Title: acs Acetyl-coenzyme A synthetase, Escherichia coli [P27550]

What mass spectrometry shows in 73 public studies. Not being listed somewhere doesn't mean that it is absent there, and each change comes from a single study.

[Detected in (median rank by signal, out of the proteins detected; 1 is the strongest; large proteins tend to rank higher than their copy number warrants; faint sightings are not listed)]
adhered cells; #62 of 1000 (1 study)
biofilm; #96 of 2100 (2 studies, 23 to 170)
cultured cells (Escherichia coli with Piromyces finnis); #160 of 1600 (1 study)
cultured cells; #320 of 1800 (58 studies, middle half 170 to 530)
cultured cells (Escherichia coli with Escherichia phage hildybeyeler); #470 of 2400 (1 study)
cultured cells (Escherichia coli with Escherichia virus T7); #1000 of 2700 (1 study)
biofilm (Proteus mirabilis with Escherichia coli with Enterococcus faecalis); #2300 of 5700 (1 study)
biofilm (Proteus mirabilis with Escherichia coli); #2300 of 5300 (1 study)

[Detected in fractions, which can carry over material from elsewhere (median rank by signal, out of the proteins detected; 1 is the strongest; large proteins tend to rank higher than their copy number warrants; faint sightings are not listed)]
colony biofilm, outer membrane and extracellular matrix; #84 of 610 (1 study)
cultured cells, biomineralized gold nanoparticles; #66 of 230 (1 study)
cultured cells, Tris-soluble fraction; #170 of 830 (1 study)
cultured cells, membranes; #280 of 1300 (1 study)
cultured cells, soluble high molecular weight fraction; #360 of 1800 (1 study)
culture medium (Escherichia phage lambda with Escherichia coli); #330 of 1500 (1 study)

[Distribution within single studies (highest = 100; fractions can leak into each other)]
fractions of cultured cells: Tris-soluble fraction 100

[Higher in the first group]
Escherichia coli K-12 MG1655 cells; L31 deletion vs wild type: 3.1× (n=3)
Escherichia coli MG1655 cells grown in LB; dnaKJ deletion vs wild type: 2.4× (n=2)
Escherichia coli MG1655 cells grown in LB; dnaKJ and lon deletion vs wild type: 1.6× (n=2)
Escherichia coli BW25113 cultures; ssrA deletion vs wild type, mid-log in LB: 2.1× (n=3)
Escherichia coli BW25113 cultures carrying the pMW118 vector; ssrA deletion vs wild type, both with pMW118 vector: 3.3× (n=3)
Escherichia coli BW25113 total proteome; combined ettA, uup, yheS and ybiT deletion vs wild type: 1.5× (n=2)
Escherichia coli K-12 MG1655 cultures; 5x rnpA49 amplification vs rnpA49 parent, both at 30 C: 1.6× (n=2)
Escherichia coli K-12 MG1655 cultures; 5x rnpA49 amplification vs rnpA49 parent, both at 40 C: 1.4× (n=2)
Escherichia coli BW25113 cells grown anaerobically in LB with nitrate; mnmA deletion vs wild type: 1.5× (n=3)
engineered formatotrophic Escherichia coli K4 strains; K4M* strain vs K4e parental strain: 3.1× (n=3)
engineered formatotrophic Escherichia coli K4 strains; evolved K4Me1 vs K4e parental strain: 4× (n=3)
engineered formatotrophic Escherichia coli K4 strains; evolved K4Me2 vs K4e parental strain: 4× (n=3)
Escherichia coli BLR(DE3) cells grown in Luria Bertani broth; stationary phase (22 h) vs exponential phase (3 h): 3.9× (n=5)

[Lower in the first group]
biofilms of Escherichia coli strain Ec223; TMN vs water control: 2× (n=4)
Escherichia coli cells; pta mutant vs wild type: 3.4× (n=3)
Escherichia coli K-12 cells; editing-deficient IleRS vs wild-type IleRS, both with clpB deletion and valine added: 1.6× (n=4)
Escherichia coli K-12 cells; editing-deficient IleRS vs wild-type IleRS, both with clpB deletion and norvaline added: 1.8× (n=4)
Escherichia coli K-12 cells; valine added vs no addition, editing-deficient IleRS with clpB deletion: 1.8× (n=4)
Escherichia coli K-12 cells; norvaline added vs no addition, editing-deficient IleRS with clpB deletion: 1.9× (n=4); this study has 2 more such comparisons
Escherichia coli K-12 MG1655 cells grown in MOPS glucose minimal medium; fur deletion vs wild type, aerobic growth: 1.6× (n=3)
Escherichia coli K-12 cells growing in LB; 90 min outgrowth vs stationary phase (0 min): 6.4× (n=2)
extraintestinal pathogenic Escherichia coli strain UTI89 grown in LB to mid-log phase; miaA deletion vs wild type: 1.8× (n=3)
Escherichia coli K-12 DH5α cells grown in M9LB medium; early stationary phase vs exponential phase: 1.4× (n=3)
Escherichia coli K-12 MG1655 cells grown in Gutnick minimal medium and nitrogen-starved for 24 h; sdsR deletion vs wild type: 1.5× (n=3)
Escherichia coli K-12 MG1655 cells grown in Gutnick minimal medium and nitrogen-starved for 24 h; hfq deletion vs wild type: 1.4× (n=3)
Escherichia coli ATCC 25922 grown to early stationary phase in Mueller-Hinton broth; nitroxoline-resistant mutant M1 vs wild type: 9.1× (n=4)
Escherichia coli ATCC 25922 grown to early stationary phase in Mueller-Hinton broth; nitroxoline-resistant mutant M7 vs wild type: 9.2× (n=4)
Escherichia coli ATCC 25922 grown to early stationary phase in Mueller-Hinton broth; nitroxoline-resistant mutant M10 vs wild type: 6.4× (n=4)
Escherichia coli K-12 MG1655 cultures; lon E240K suppressor vs rnpA49 parent, both at 30 C: 2.5× (n=2)
Escherichia coli K-12 MG1655 cultures; lon E240K suppressor vs rnpA49 parent, both at 40 C: 2.7× (n=2)
Escherichia coli ATCC 25922 cells grown in LB to early stationary phase; corramycin (0.125x MIC) vs DMSO: 2.2× (n=4)
Escherichia coli BW25113 cells grown in M9 minimal medium; glucose plus casamino acids vs glucose only, wild type: 4.2× (n=3)
Escherichia coli BW25113 cells grown in M9 minimal medium; glucose plus casamino acids vs glucose only, argR deletion: 2× (n=3)
Escherichia coli cells grown in M9 minimal medium; glucose plus casamino acids vs glucose only, strain LY177: 3.2× (n=3)
Escherichia coli BW25113 cells grown in Mueller Hinton broth, exponential phase; tolC ybjP double deletion vs wild type, exponential phase: 1.7× (n=3)

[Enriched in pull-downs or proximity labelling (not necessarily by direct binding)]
streptavidin pull-downs from wild-type Escherichia coli cell lysate; Ap3A photoaffinity probe with UV vs beads only: 27× (n=3)
streptavidin pull-downs from wild-type Escherichia coli cell lysate; Ap3A photoaffinity probe vs control compound con-1: 27× (n=3)
streptavidin pull-downs from wild-type Escherichia coli cell lysate; Ap3A photoaffinity probe with UV vs without UV: 13× (n=3)
streptavidin pull-downs from wild-type Escherichia coli cell lysate; Ap4A photoaffinity probe with UV vs beads only: 130× (n=3); this study has 3 more such comparisons
photoaffinity probe streptavidin pull-downs from Escherichia coli K-12 lysate; phosphohistidine analog probe pull-down vs methyl control probe pull-down: 2.7× (n=3)

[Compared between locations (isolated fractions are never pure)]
Escherichia coli K-12 MG1655 cells grown in LB to early stationary phase; Tris/Triton X-100-soluble fraction vs Tris-soluble fraction: quantified only in Tris-soluble (n=3)
Escherichia coli cultured cells; outer membrane vesicles vs parent whole bacteria: 3.4× lower (n=3)